GalCer 18:2;O2/20:0

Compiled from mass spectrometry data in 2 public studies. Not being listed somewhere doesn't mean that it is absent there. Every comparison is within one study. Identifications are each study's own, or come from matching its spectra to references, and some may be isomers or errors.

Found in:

brain (Mus musculus): 2 studies
HEK293 cells (Homo sapiens): 1 study

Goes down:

human HEK293 cells; GBA1 E326K variant vs wild type: 1.9-fold (n=30)